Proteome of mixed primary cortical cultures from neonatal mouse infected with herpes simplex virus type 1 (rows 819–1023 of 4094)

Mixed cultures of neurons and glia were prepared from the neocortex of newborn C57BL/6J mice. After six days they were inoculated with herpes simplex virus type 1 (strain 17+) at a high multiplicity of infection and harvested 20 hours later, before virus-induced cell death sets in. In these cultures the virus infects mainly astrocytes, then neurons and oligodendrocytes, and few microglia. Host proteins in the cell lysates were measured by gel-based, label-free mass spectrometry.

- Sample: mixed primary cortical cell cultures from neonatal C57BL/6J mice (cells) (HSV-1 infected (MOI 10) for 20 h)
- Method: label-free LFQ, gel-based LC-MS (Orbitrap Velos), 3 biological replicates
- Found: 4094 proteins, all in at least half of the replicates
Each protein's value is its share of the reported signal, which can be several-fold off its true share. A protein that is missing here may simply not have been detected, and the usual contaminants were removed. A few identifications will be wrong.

Ranbp1 (Ran-specific GTPase-activating protein) [P34022]: 140 ppm; Hook3 (Protein Hook homolog 3) [Q8BUK6]: 140 ppm; Rplp1 (Large ribosomal subunit protein P1) [P47955]: 140 ppm; Dync1li1 (Cytoplasmic dynein 1 light intermediate chain 1) [Q8R1Q8]: 140 ppm; Acadvl (Very long-chain specific acyl-CoA dehydrogenase, mitochondrial) [P50544]: 140 ppm; Anp32b (Acidic leucine-rich nuclear phosphoprotein 32 family member B) [Q9EST5]: 140 ppm; Acot7 (Cytosolic acyl coenzyme A thioester hydrolase) [Q91V12]: 140 ppm; Rbm39 (RNA-binding protein 39) [Q8VH51]: 140 ppm; Prps2 (Ribose-phosphate pyrophosphokinase 2) [Q9CS42]: 140 ppm; Rpl15 (Large ribosomal subunit protein eL15) [Q9CZM2]: 140 ppm; Pla2g7 (Platelet-activating factor acetylhydrolase) [Q60963]: 140 ppm; Crk (Adapter molecule crk) [Q64010]: 140 ppm; Dnaja2 (DnaJ homolog subfamily A member 2) [Q9QYJ0]: 140 ppm; Nsdhl (Sterol-4-alpha-carboxylate 3-dehydrogenase, decarboxylating) [Q9R1J0]: 140 ppm; Wars1 (Tryptophan--tRNA ligase, cytoplasmic) [P32921]: 140 ppm; H2bu2/H2bc26 (H2B.U histone 2) [Q9D2U9]: 140 ppm; Myl12b (Myosin regulatory light chain 12B) [Q3THE2]: 140 ppm.
Nop58 (Nucleolar protein 58) [Q6DFW4]: 140 ppm; Xpnpep1 (Xaa-Pro aminopeptidase 1) [Q6P1B1]: 140 ppm; Rps6 (Small ribosomal subunit protein eS6) [P62754]: 140 ppm; Ppp5c (Serine/threonine-protein phosphatase 5) [Q60676]: 140 ppm; Lonp1 (Lon protease homolog, mitochondrial) [Q8CGK3]: 140 ppm; Acadsb (Short/branched chain specific acyl-CoA dehydrogenase, mitochondrial) [Q9DBL1]: 140 ppm; Cpt2 (Carnitine O-palmitoyltransferase 2, mitochondrial) [P52825]: 140 ppm; Sephs1 (Selenide, water dikinase 1) [Q8BH69]: 140 ppm; Gldc (Glycine dehydrogenase (decarboxylating), mitochondrial) [Q91W43]: 140 ppm; Tpm4 (Tropomyosin alpha-4 chain) [Q6IRU2]: 140 ppm; Vta1 (Vacuolar protein sorting-associated protein VTA1 homolog) [Q9CR26]: 140 ppm; Npc2 (NPC intracellular cholesterol transporter 2) [Q9Z0J0]: 140 ppm; Ndufa2 (NADH dehydrogenase [ubiquinone] 1 alpha subcomplex subunit 2) [Q9CQ75]: 140 ppm; Clic4 (Chloride intracellular channel protein 4) [Q9QYB1]: 140 ppm; Capns1 (Calpain small subunit 1) [O88456]: 140 ppm; Snrpa1 (U2 small nuclear ribonucleoprotein A') [P57784]: 140 ppm; Cope (Coatomer subunit epsilon) [O89079]: 130 ppm.
Gba1 (Lysosomal acid glucosylceramidase) [P17439]: 130 ppm; Sfxn1 (Sideroflexin-1) [Q99JR1]: 130 ppm; Vamp3 (Vesicle-associated membrane protein 3) [P63024]: 130 ppm; Eif3f (Eukaryotic translation initiation factor 3 subunit F) [Q9DCH4]: 130 ppm; Mydgf (Myeloid-derived growth factor) [Q9CPT4]: 130 ppm; Ddt (D-dopachrome decarboxylase) [O35215]: 130 ppm; Eif3m (Eukaryotic translation initiation factor 3 subunit M) [Q99JX4]: 130 ppm; Hsdl1 (Inactive hydroxysteroid dehydrogenase-like protein 1) [Q8BTX9]: 130 ppm; Dnaja1 (DnaJ homolog subfamily A member 1) [P63037]: 130 ppm; Sec31a (Protein transport protein Sec31A) [Q3UPL0]: 130 ppm; Bphl (Serine hydrolase BPHL) [Q8R164]: 130 ppm; Tmed4 (Transmembrane emp24 domain-containing protein 4) [Q8R1V4]: 130 ppm; Grpel1 (GrpE protein homolog 1, mitochondrial) [Q99LP6]: 130 ppm; Magoh/Magohb (Protein mago nashi homolog) [P61327]: 130 ppm; Mcm5 (DNA replication licensing factor MCM5) [P49718]: 130 ppm; Atp6v0a1 (V-type proton ATPase 116 kDa subunit a 1) [Q9Z1G4]: 130 ppm; Rad23b (UV excision repair protein RAD23 homolog B) [P54728]: 130 ppm.
Bcap31 (B-cell receptor-associated protein 31) [Q61335]: 130 ppm; Sae1 (SUMO-activating enzyme subunit 1) [Q9R1T2]: 130 ppm; Rbm8a (RNA-binding protein 8A) [Q9CWZ3]: 130 ppm; Bax (Apoptosis regulator BAX) [Q07813]: 130 ppm; Tagln2 (Transgelin-2) [Q9WVA4]: 130 ppm; Eif6 (Eukaryotic translation initiation factor 6) [O55135]: 130 ppm; Abracl (Costars family protein ABRACL) [Q4KML4]: 130 ppm; Cab39 (Calcium-binding protein 39) [Q06138]: 130 ppm; Hibadh (3-hydroxyisobutyrate dehydrogenase, mitochondrial) [Q99L13]: 130 ppm; Ndufa5 (NADH dehydrogenase [ubiquinone] 1 alpha subcomplex subunit 5) [Q9CPP6]: 130 ppm; Phpt1 (14 kDa phosphohistidine phosphatase) [Q9DAK9]: 130 ppm; Dbt (Lipoamide acyltransferase component of branched-chain alpha-keto acid dehydrogenase complex, mitochondrial) [P53395]: 130 ppm; Atp5f1e (ATP synthase F(1) complex subunit epsilon, mitochondrial) [P56382]: 130 ppm; Cbr3 (Carbonyl reductase [NADPH] 3) [Q8K354]: 130 ppm; Rpl10/Rpl10l (Large ribosomal subunit protein uL16) [Q6ZWV3]: 130 ppm; Lrpprc (Leucine-rich PPR motif-containing protein, mitochondrial) [Q6PB66]: 130 ppm; Snrpf (Small nuclear ribonucleoprotein F) [P62307]: 130 ppm.
Syt1 (Synaptotagmin-1) [P46096]: 130 ppm; Clip2 (CAP-Gly domain-containing linker protein 2) [Q9Z0H8]: 130 ppm; Pdxp (Chronophin) [P60487]: 130 ppm; Sf3a3 (Splicing factor 3A subunit 3) [Q9D554]: 130 ppm; Ctnna2 (Catenin alpha-2) [Q61301]: 130 ppm; Epm2aip1 (EPM2A-interacting protein 1) [Q8VEH5]: 130 ppm; Nherf1 (Na(+)/H(+) exchange regulatory cofactor NHE-RF1) [P70441]: 130 ppm; Abce1 (ATP-binding cassette sub-family E member 1) [P61222]: 130 ppm; Stxbp1 (Syntaxin-binding protein 1) [O08599]: 130 ppm; Xrn2 (5'-3' exoribonuclease 2) [Q9DBR1]: 130 ppm; Qki (KH domain-containing RNA-binding protein QKI) [Q9QYS9]: 130 ppm; Hdhd2 (Haloacid dehalogenase-like hydrolase domain-containing protein 2) [Q3UGR5]: 130 ppm; Acaca (Acetyl-CoA carboxylase 1) [Q5SWU9]: 130 ppm; Ipo7 (Importin-7) [Q9EPL8]: 130 ppm; Ddx42 (ATP-dependent RNA helicase DDX42) [Q810A7]: 130 ppm; Ogt (UDP-N-acetylglucosamine--peptide N-acetylglucosaminyltransferase 110 kDa subunit) [Q8CGY8]: 130 ppm; Ndufb4 (NADH dehydrogenase [ubiquinone] 1 beta subcomplex subunit 4) [Q9CQC7]: 130 ppm.
Lmnb2 (Lamin-B2) [P21619]: 130 ppm; Ube2v2 (Ubiquitin-conjugating enzyme E2 variant 2) [Q9D2M8]: 130 ppm; Cdc37 (Hsp90 co-chaperone Cdc37) [Q61081]: 130 ppm; Blvrb (Flavin reductase (NADPH)) [Q923D2]: 120 ppm; Psmd14 (26S proteasome non-ATPase regulatory subunit 14) [O35593]: 120 ppm; Mybbp1a (Myb-binding protein 1A) [Q7TPV4]: 120 ppm; Farsb (Phenylalanine--tRNA ligase beta subunit) [Q9WUA2]: 120 ppm; Samm50 (Sorting and assembly machinery component 50 homolog) [Q8BGH2]: 120 ppm; Dad1 (Dolichyl-diphosphooligosaccharide--protein glycosyltransferase subunit DAD1) [P61804]: 120 ppm; Manf (Mesencephalic astrocyte-derived neurotrophic factor) [Q9CXI5]: 120 ppm; Acss1 (Acetyl-coenzyme A synthetase 2-like, mitochondrial) [Q99NB1]: 120 ppm; Tsnax (Translin-associated protein X) [Q9QZE7]: 120 ppm; Armc10 (Armadillo repeat-containing protein 10) [Q9D0L7]: 120 ppm; Hspa2 (Heat shock-related 70 kDa protein 2) [P17156]: 120 ppm; Hnrnph3 (Heterogeneous nuclear ribonucleoprotein H3) [D3YWT1]: 120 ppm; Mcm4 (DNA replication licensing factor MCM4) [P49717]: 120 ppm; Acads (Short-chain specific acyl-CoA dehydrogenase, mitochondrial) [Q07417]: 120 ppm.
Gdap1l1 (Ganglioside-induced differentiation-associated protein 1-like 1) [Q8VE33]: 120 ppm; Nop56 (Nucleolar protein 56) [Q9D6Z1]: 120 ppm; G3bp2 (Ras GTPase-activating protein-binding protein 2) [P97379]: 120 ppm; Eif3k (Eukaryotic translation initiation factor 3 subunit K) [Q9DBZ5]: 120 ppm; Hibch (3-hydroxyisobutyryl-CoA hydrolase, mitochondrial) [Q8QZS1]: 120 ppm; Cyb5a (Cytochrome b5) [P56395]: 120 ppm; Aldh6a1 (Methylmalonate-semialdehyde/malonate-semialdehyde dehydrogenase [acylating], mitochondrial) [Q9EQ20]: 120 ppm; Gpx1 (Glutathione peroxidase 1) [P11352]: 120 ppm; Gphn (Gephyrin) [Q8BUV3]: 120 ppm; Dynlrb1 (Dynein light chain roadblock-type 1) [P62627]: 120 ppm; Cnpy2 (Protein canopy homolog 2) [Q9QXT0]: 120 ppm; Myg1 (MYG1 exonuclease) [Q9JK81]: 120 ppm; Arl3 (ADP-ribosylation factor-like protein 3) [Q9WUL7]: 120 ppm; Rps26 (Small ribosomal subunit protein eS26) [P62855]: 120 ppm; Psmd5 (26S proteasome non-ATPase regulatory subunit 5) [Q8BJY1]: 120 ppm; Spr (Sepiapterin reductase) [Q64105]: 120 ppm; Mtap (S-methyl-5'-thioadenosine phosphorylase) [Q9CQ65]: 120 ppm.
Sec24c (SEC24 homolog C, COPII coat complex component) [G3X972]: 120 ppm; Ttll12 (Tubulin--tyrosine ligase-like protein 12) [Q3UDE2]: 120 ppm; Eef1b (Elongation factor 1-beta) [O70251]: 120 ppm; Sfxn3 (Sideroflexin-3) [Q91V61]: 120 ppm; Clasp1 (CLIP-associating protein 1) [Q80TV8]: 120 ppm; Akr7a2 (Aflatoxin B1 aldehyde reductase member 2) [Q8CG76]: 120 ppm; Ctnnb1 (Catenin beta-1) [Q02248]: 120 ppm; Dynll1 (Dynein light chain 1, cytoplasmic) [P63168]: 120 ppm; Rhoa (Transforming protein RhoA) [Q9QUI0]: 120 ppm; Uqcr10 (Cytochrome b-c1 complex subunit 9) [Q8R1I1]: 120 ppm; Ttn (Titin) [A2ASS6]: 120 ppm; Cstb (Cystatin-B) [Q62426]: 120 ppm; Trap1 (Heat shock protein 75 kDa, mitochondrial) [Q9CQN1]: 120 ppm; Hspa1a/Hspa1b (Heat shock 70 kDa protein 1A) [Q61696]: 120 ppm; Ndufb6 (NADH dehydrogenase [ubiquinone] 1 beta subcomplex subunit 6) [Q3UIU2]: 120 ppm; Rps28 (Small ribosomal subunit protein eS28) [P62858]: 120 ppm; Rps10 (Small ribosomal subunit protein eS10) [P63325]: 120 ppm.
Ndufb3 (NADH dehydrogenase [ubiquinone] 1 beta subcomplex subunit 3) [Q9CQZ6]: 120 ppm; Mogs (Mannosyl-oligosaccharide glucosidase) [Q80UM7]: 120 ppm; Smarca5 (SWI/SNF-related matrix-associated actin-dependent regulator of chromatin subfamily A member 5) [Q91ZW3]: 120 ppm; Atp6v1c1 (V-type proton ATPase subunit C 1) [Q9Z1G3]: 120 ppm; Ptrh2 (Peptidyl-tRNA hydrolase 2, mitochondrial) [Q8R2Y8]: 110 ppm; Psmd8 (26S proteasome non-ATPase regulatory subunit 8) [Q9CX56]: 110 ppm; Tmx3 (Protein disulfide-isomerase TMX3) [Q8BXZ1]: 110 ppm; Itgb1 (Integrin beta-1) [P09055]: 110 ppm; Raly (RNA-binding protein Raly) [Q64012]: 110 ppm; Pura (Transcriptional activator protein Pur-alpha) [P42669]: 110 ppm; Cul1 (Cullin-1) [Q9WTX6]: 110 ppm; Copb2 (Coatomer subunit beta') [O55029]: 110 ppm; Cisd1 (CDGSH iron-sulfur domain-containing protein 1) [Q91WS0]: 110 ppm; Adss2 (Adenylosuccinate synthetase isozyme 2) [P46664]: 110 ppm; Calu (Calumenin) [O35887]: 110 ppm; Dhfr (Dihydrofolate reductase) [P00375]: 110 ppm; Pcmt1 (Protein-L-isoaspartate(D-aspartate) O-methyltransferase) [P23506]: 110 ppm.
Emc2 (ER membrane protein complex subunit 2) [Q9CRD2]: 110 ppm; Nans (N-acetylneuraminate-9-phosphate synthase) [Q99J77]: 110 ppm; Efhd2 (EF-hand domain-containing protein D2) [Q9D8Y0]: 110 ppm; Sugt1 (Protein SGT1 homolog) [Q9CX34]: 110 ppm; Atox1 (Copper transport protein ATOX1) [O08997]: 110 ppm; Cbx1 (Chromobox protein homolog 1) [P83917]: 110 ppm; Pgam5 (Serine/threonine-protein phosphatase PGAM5, mitochondrial) [Q8BX10]: 110 ppm; Bzw1 (eIF5-mimic protein 2) [Q9CQC6]: 110 ppm; Gsto1 (Glutathione S-transferase omega-1) [O09131]: 110 ppm; Smc4 (Structural maintenance of chromosomes protein 4) [Q8CG47]: 110 ppm; Ca2 (Carbonic anhydrase 2) [P00920]: 110 ppm; Farsa (Phenylalanine--tRNA ligase alpha subunit) [Q8C0C7]: 110 ppm; Agl (Glycogen debranching enzyme) [F8VPN4]: 110 ppm; Epdr1 (Mammalian ependymin-related protein 1) [Q99M71]: 110 ppm; Rlbp1 (Retinaldehyde-binding protein 1) [Q9Z275]: 110 ppm; Rnpep (Aminopeptidase B) [Q8VCT3]: 110 ppm; Rab18 (Ras-related protein Rab-18) [P35293]: 110 ppm.
Map1lc3b (Microtubule-associated protein 1 light chain 3 beta) [Q9CQV6]: 110 ppm; Mars1 (Methionine--tRNA ligase, cytoplasmic) [Q68FL6]: 110 ppm; Arpc5 (Actin-related protein 2/3 complex subunit 5) [Q9CPW4]: 110 ppm; Gpam (Glycerol-3-phosphate acyltransferase 1, mitochondrial) [Q61586]: 110 ppm; Dctn3 (Dynactin subunit 3) [Q9Z0Y1]: 110 ppm; Vps26a (Vacuolar protein sorting-associated protein 26A) [P40336]: 110 ppm; Hdgfl3 (Hepatoma-derived growth factor-related protein 3) [Q9JMG7]: 110 ppm; Add1 (Alpha-adducin) [Q9QYC0]: 110 ppm; Ube2m (NEDD8-conjugating enzyme Ubc12) [P61082]: 110 ppm; Arf4 (ADP-ribosylation factor 4) [P61750]: 110 ppm; Eif4g2 (Eukaryotic translation initiation factor 4 gamma 2) [Q62448]: 110 ppm; Rdh11 (Retinol dehydrogenase 11) [Q9QYF1]: 110 ppm; Hnrnpul1 (Heterogeneous nuclear ribonucleoprotein U-like protein 1) [Q8VDM6]: 110 ppm; Pfdn1 (Prefoldin subunit 1) [Q9CWM4]: 110 ppm; Ubqln2 (Ubiquilin-2) [Q9QZM0]: 110 ppm; Vwa5a (von Willebrand factor A domain-containing protein 5A) [Q99KC8]: 110 ppm; Trnt1 (CCA tRNA nucleotidyltransferase 1, mitochondrial) [Q8K1J6]: 110 ppm.
Tufm (Elongation factor Tu, mitochondrial) [Q8BFR5]: 110 ppm; Vps26b (Vacuolar protein sorting-associated protein 26B) [Q8C0E2]: 110 ppm; Pls3 (Plastin-3) [Q99K51]: 110 ppm; Rpl23 (Large ribosomal subunit protein uL14) [P62830]: 110 ppm; Rpl35 (Large ribosomal subunit protein uL29) [Q6ZWV7]: 110 ppm; Prkaca (cAMP-dependent protein kinase catalytic subunit alpha) [P05132]: 110 ppm; Plaa (Phospholipase A-2-activating protein) [P27612]: 110 ppm; Cops5 (COP9 signalosome complex subunit 5) [O35864]: 100 ppm; Usp14 (Ubiquitin carboxyl-terminal hydrolase 14) [Q9JMA1]: 100 ppm; Aldh9a1 (4-trimethylaminobutyraldehyde dehydrogenase) [Q9JLJ2]: 100 ppm; Lars1 (Leucine--tRNA ligase, cytoplasmic) [Q8BMJ2]: 100 ppm; Gps1 (COP9 signalosome complex subunit 1) [Q99LD4]: 100 ppm; Kif5c (Kinesin heavy chain isoform 5C) [P28738]: 100 ppm; Aldh3a2 (Aldehyde dehydrogenase family 3 member A2) [P47740]: 100 ppm; Nup210 (Nuclear pore membrane glycoprotein 210) [Q9QY81]: 100 ppm; Ndufa12 (NADH dehydrogenase [ubiquinone] 1 alpha subcomplex subunit 12) [Q7TMF3]: 100 ppm; Ahsa1 (Activator of 90 kDa heat shock protein ATPase homolog 1) [Q8BK64]: 100 ppm.
Tbca (Tubulin-specific chaperone A) [P48428]: 100 ppm.